**SM 17:1;O2/14:0**

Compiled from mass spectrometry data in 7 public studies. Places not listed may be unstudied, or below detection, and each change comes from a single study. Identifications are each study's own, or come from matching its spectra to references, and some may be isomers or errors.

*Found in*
blood plasma (Mus musculus): 3 studies
blood plasma (Homo sapiens): 1 study
HT-1080 cells (Homo sapiens): 1 study
heart (Mus musculus): 1 study
heart ventricle (Mus musculus): 1 study

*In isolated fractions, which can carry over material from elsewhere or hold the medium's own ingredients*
skeletal muscle, mitochondria (Homo sapiens): 1 study
kidney cortex, mitochondria (Rattus norvegicus): 1 study

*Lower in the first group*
blood plasma of 26-week-old female mice; alkylglycerol diet vs standard chow, in dilated cardiomyopathy: 1.9x (n=7)
blood plasma of 26-week-old female mice; alkylglycerol diet vs standard chow, in non-transgenic mice: 2.4x (n=11)
blood plasma of adult male FVB/NJ mice; streptozotocin-induced diabetes (16 weeks) vs non-diabetic vehicle: 1.9x (n=6)